# Homo sapiens USP20 (Ubiquitin carboxyl-terminal hydrolase 20)

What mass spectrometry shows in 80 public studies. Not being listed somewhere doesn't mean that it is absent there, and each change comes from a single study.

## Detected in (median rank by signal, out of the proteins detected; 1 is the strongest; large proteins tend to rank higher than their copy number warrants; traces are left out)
proximal tubular epithelial cells  no. 3300 of 6400 (1 study)
Jurkat cells  no. 3700 of 7700 (3 studies, 3400 to 5900)
NCI-H929 cells  no. 3900 of 8500 (1 study)
prefrontal cortex  no. 4000 of 8500 (1 study)
THP-1 macrophages  no. 3800 of 7100 (1 study)
THP-1 macrophages (Homo sapiens with Vaccinia virus)  no. 3900 of 7200 (1 study)
JJN-3 cells  no. 4200 of 8400 (1 study)
CD4+ T cells  no. 4100 of 7700 (1 study)
HL-60 cells  no. 3700 of 5900 (1 study)
Flp-In T-REx 293 cells  no. 4400 of 8300 (1 study)
K562 cells  no. 4100 of 7200 (10 studies, middle half 3800 to 4400)
MCF7 cells  no. 4500 of 8200 (4 studies, 3400 to 5900)
2-cell embryo  no. 3900 of 6100 (1 study)
D283 Med cells  no. 5200 of 9600 (1 study)
GAMG cells  no. 4400 of 6600 (1 study)
N/TERT-1 keratinocytes  no. 4500 of 6900 (1 study)
KYSE-270 cells  no. 4900 of 8300 (1 study)
NALM-6 cells  no. 4900 of 8100 (1 study)
RKO cells  no. 4700 of 7100 (4 studies, 3800 to 4900)
white matter  no. 4600 of 6900 (1 study)
BT-20 cells  no. 5000 of 8100 (1 study)
HEK293T cells  no. 5100 of 8000 (6 studies, 4100 to 6600)
HEK293 cells  no. 5300 of 8700 (3 studies, 4300 to 7400)
BT-474 cells  no. 5000 of 7700 (2 studies, 3900 to 6200)
IMR-90 cells  no. 5400 of 8800 (1 study)
ovarian tumor  no. 5500 of 8900 (1 study)
TT cells  no. 5400 of 8100 (1 study)
HT-1080 cells  no. 5700 of 8900 (1 study)
MM.1S cells  no. 5600 of 8300 (1 study)
T-REx-293 cells  no. 6200 of 8900 (1 study)
prostate cancer cells  no. 6600 of 9600 (1 study)
Huh7 cells  no. 7000 of 10000 (2 studies, 6500 to 7400)
MDA-MB-468 cells  no. 7200 of 11000 (1 study)
HCT116 cells  no. 7400 of 11000 (1 study)

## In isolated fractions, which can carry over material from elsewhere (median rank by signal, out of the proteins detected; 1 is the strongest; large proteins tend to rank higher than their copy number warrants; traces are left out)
HEK293T cells, REEP5-positive ER membrane vesicles  no. 740 of 3700 (1 study)
glioblastoma cells, mitochondria-associated membranes  no. 1100 of 7500 (1 study)

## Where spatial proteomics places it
endoplasmic reticulum  HEK293 cells, THP-1 cells, iNeurons
nuclear outer membrane-endoplasmic reticulum membrane network  HEK293 cells

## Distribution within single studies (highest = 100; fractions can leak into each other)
COG-LL-317 cells 100, COG-LL-332h cells 91, CCRF-HSB-2 cells 82, MOLT-17 cells 80, down to NALL-1 cells 29
fractions of HEK293T cells: REEP5-positive ER membrane vesicles 100, microsomes 17, whole 7
fractions of HEK293T cells: SEC61b-positive ER membrane vesicles 100, microsomes 29, whole 15

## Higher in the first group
Torin plus ATR inhibitor vs Torin alone [cultured human cells (FamC set)]: 1.5-fold (n=4)
serum starvation (0.01% FBS, 1 day) vs complete medium [proliferative early-passage human IMR90 lung fibroblasts]: 1.5-fold (n=3)
day 1 vs day 0 of neuronal differentiation [H9 human embryonic stem cells differentiating into induced neurons by NGN2 induction]: 1.4-fold (n=2)
day 2 vs day 0 of neuronal differentiation [H9 human embryonic stem cells differentiating into induced neurons by NGN2 induction]: 1.8-fold (n=2)
day 4 vs day 0 of neuronal differentiation [H9 human embryonic stem cells differentiating into induced neurons by NGN2 induction]: 1.4-fold (n=2)
day 6 vs day 0 of neuronal differentiation [H9 human embryonic stem cells differentiating into induced neurons by NGN2 induction]: 1.4-fold (n=2); this study has 3 more such comparisons
day 17 of differentiation vs day 0 [human induced pluripotent stem cells differentiated into keratinocytes in culture]: 2.9-fold (n=5)
day 9 of differentiation vs day 0 iPSCs [human Ff-I01 iPSCs differentiated into hepatocyte-like cells in 2D culture]: 1.9-fold (n=3)
CDS2 knockout vs control sgRNA [human K562 leukemia cells]: 1.5-fold (n=4)
tamoxifen-resistant (TAMR) cells with 4-hydroxytamoxifen vs parental cells in normal medium [human MCF7 breast cancer cells]: 2.2-fold (n=3)
CDS2 knockout vs control sgRNA [human SK-MEL-2 melanoma cells]: 1.7-fold (n=4)

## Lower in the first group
IFNγ (250 U/ml, 48 h) vs untreated [human MD55A3 melanoma cells]: quantified only in Untreated (n=2)
E14 (1 µM, 18 h) vs DMSO [human MM.1S multiple myeloma cells]: 4-fold (n=4)

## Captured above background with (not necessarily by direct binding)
FLAG-USP19 pull-down vs FLAG-MXRA8 pull-down [anti-FLAG pull-downs from human HEK293T cells]: 3.1-fold (n=4)
TurboID-TMEM120A vs TurboID-NES [streptavidin pull-downs from ER membrane fractions of human HEK293T cells treated with oleic acid]: 9.8-fold (n=3)
HA-Ub-PA probe pull-down vs no-probe control [anti-HA pull-downs from human SH-SY5Y neuroblastoma cell lysates]: quantified only in probe, DMSO (n=2)
APEX2-ULK1-K46I vs APEX2 alone, both tethered to mitochondria [APEX2 proximity-labelling streptavidin pull-downs from human U2OS Flp-In T-REx cells expressing mitochondria-anchored FRB-FIS1]: 3-fold (n=3)

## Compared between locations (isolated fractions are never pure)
microsomes vs cell lysate [human HEK293T cells expressing cleavable epitope-tagged REEP5]: 2.4-fold higher (n=3)

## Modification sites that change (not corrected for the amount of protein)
S132 phosphorylation (Q9Y2K6): orthochromatic stage vs polychromatophilic stage [FACS-sorted erythroid cells from in vitro differentiation of human CD34+ hematopoietic stem and progenitor cells]: 2.5-fold higher (n=4)
S132 phosphorylation (Q9Y2K6): overnight delay vs direct processing, both snap-frozen [mononuclear cells from acute myeloid leukemia patient blood, snap-frozen]: 2.3-fold lower (n=2)
S132 phosphorylation (Q9Y2K6): cisplatin for 24 h vs untreated, V5 control cells [human OVCAR5 ovarian cancer cells]: 1.8-fold higher (n=4)
S132 phosphorylation (Q9Y2K6): cisplatin for 24 h vs untreated, V5-CT45 cells [human OVCAR5 ovarian cancer cells]: 2.6-fold higher (n=4)
S132 phosphorylation (Q9Y2K6): USP7 inhibitor (2 h) vs untreated [human retinal pigment epithelial cells]: 1.3-fold lower (n=3)
S132 phosphorylation (Q9Y2K6): USP7 inhibitor (4 h) vs untreated [human retinal pigment epithelial cells]: 1.3-fold lower (n=2)
S132 phosphorylation (Q9Y2K6): DYRK1A(WT)-SFB overexpression vs parental [human RPE-1 retinal pigment epithelial cells]: 2.1-fold higher (n=4)
S132 phosphorylation (Q9Y2K6): kinase-dead DYRK1A(K188R)-SFB vs wild-type DYRK1A-SFB overexpression [human RPE-1 retinal pigment epithelial cells]: 2.1-fold lower (n=4)
S132 phosphorylation (Q9Y2K6): 2 µM rosiglitazone vs solvent control [differentiated human SGBS adipocytes at day 12]: 1.5-fold higher (n=4)
S134 phosphorylation (Q9Y2K6): overnight delay vs direct processing, both snap-frozen [mononuclear cells from acute myeloid leukemia patient blood, snap-frozen]: 2.3-fold lower (n=2)
S134 phosphorylation (Q9Y2K6): cisplatin for 24 h vs untreated, V5 control cells [human OVCAR5 ovarian cancer cells]: 1.9-fold higher (n=4)
S134 phosphorylation (Q9Y2K6): cisplatin for 24 h vs untreated, V5-CT45 cells [human OVCAR5 ovarian cancer cells]: 2.8-fold higher (n=4)
S134 phosphorylation (Q9Y2K6): DYRK1A(WT)-SFB overexpression vs parental [human RPE-1 retinal pigment epithelial cells]: 2.3-fold higher (n=4)
S134 phosphorylation (Q9Y2K6): kinase-dead DYRK1A(K188R)-SFB vs wild-type DYRK1A-SFB overexpression [human RPE-1 retinal pigment epithelial cells]: 2.4-fold lower (n=4)
S134 phosphorylation (Q9Y2K6): 2 µM rosiglitazone vs solvent control [differentiated human SGBS adipocytes at day 12]: 2.1-fold higher (n=4)
S304 phosphorylation (Q9Y2K6): DYRK1A(WT)-SFB overexpression vs parental [human RPE-1 retinal pigment epithelial cells]: 1.4-fold higher (n=4)
S333 phosphorylation (Q9Y2K6): 30 min anti-IgM stimulation vs unstimulated, both with DMSO solvent [human BL-2 Burkitt lymphoma cells]: 3-fold higher (n=2)
S333 phosphorylation (Q9Y2K6): 10% serum (10 min) vs untreated [human cardiac myocytes (HCM) in culture]: 2.6-fold higher (n=4)
S333 phosphorylation (Q9Y2K6): 10% serum (10 min) vs untreated [human DLD-1 cells]: 12-fold higher (n=4)
S333 phosphorylation (Q9Y2K6): 10% serum (10 min) vs untreated [human HaCaT cells]: 7.4-fold higher (n=4)
S333 phosphorylation (Q9Y2K6): 10% serum (10 min) vs untreated [human MIA PaCa-2 cells]: 2.8-fold higher (n=4)
S333 phosphorylation (Q9Y2K6): USP7 inhibitor (2 h) vs untreated [human retinal pigment epithelial cells]: 1.3-fold higher (n=3)
S333 phosphorylation (Q9Y2K6): SCF (30 min) vs untreated [human skin-derived mast cells cultured from skin]: 3.7-fold higher (n=3)
S333 phosphorylation (Q9Y2K6): SCF (30 min) vs untreated [human skin-derived mast cells cultured from foreskin tissue]: 3.7-fold higher (n=3)
S373 phosphorylation (Q9Y2K6): hypoxia and glucose deprivation vs normoxia and glucose-replete [human 5637 bladder cancer cells]: 1.7-fold lower (n=3)
S373 phosphorylation (Q9Y2K6): activation for 6 h vs unstimulated [human Jurkat T cells]: 2.6-fold higher (n=3)
S373 phosphorylation (Q9Y2K6): DYRK1B-SFB overexpression (doxycycline, 36 h) vs DYRK1B control line [human RPE1 epithelial cells]: 1.6-fold lower (n=2)
S373 and/or T377 phosphorylation (Q9Y2K6): differentiated adipocytes (solvent) vs preadipocytes [differentiated human SGBS adipocytes at day 12 vs human SGBS preadipocytes]: 2.6-fold higher (n=4)
S373 and/or T377 phosphorylation (Q9Y2K6): 10 µM L41 (72 h) vs untreated [human U251 glioblastoma cells]: 3.3-fold lower (n=4)
S390 phosphorylation (Q9Y2K6): 10 µM L41 (72 h) vs untreated [human U251 glioblastoma cells]: 2.2-fold lower (n=4)
S394 phosphorylation (Q9Y2K6): vvDD-IL2 vaccinia virus infection vs mock [human PANC-1 pancreatic carcinoma cells]: 1.6-fold lower (n=4)
S394 phosphorylation (Q9Y2K6): 10 µM L41 (72 h) vs untreated [human U251 glioblastoma cells]: 2.9-fold lower (n=4)
S394 phosphorylation (Q9Y2K6): 10 µM ALGERNON (72 h) vs untreated [human U251 glioblastoma cells]: 2.2-fold lower (n=4)
S413 phosphorylation (Q9Y2K6): DYRK1A(WT)-SFB overexpression vs parental [human RPE-1 retinal pigment epithelial cells]: 3.8-fold higher (n=4)
S413 phosphorylation (Q9Y2K6): kinase-dead DYRK1A(K188R)-SFB vs wild-type DYRK1A-SFB overexpression [human RPE-1 retinal pigment epithelial cells]: 4.3-fold lower (n=4)
T377 phosphorylation (Q9Y2K6): hypoxia and glucose deprivation vs normoxia and glucose-replete [human 5637 bladder cancer cells]: quantified only in 5637 normoxia (n=3)
T377 phosphorylation (Q9Y2K6): CT45 siRNA vs control siRNA, untreated [human 59M ovarian cancer cells]: 1.6-fold higher (n=4)
T377 phosphorylation (Q9Y2K6): 10% serum (10 min) vs untreated [human cardiac myocytes (HCM) in culture]: 2-fold lower (n=4)
T377 phosphorylation (Q9Y2K6): 10% serum (10 min) vs untreated [human DLD-1 cells]: 6.8-fold lower (n=4)
T377 phosphorylation (Q9Y2K6): DYRK1B-SFB overexpression (doxycycline, 36 h) vs DYRK1B control line [human RPE1 epithelial cells]: 1.6-fold lower (n=2)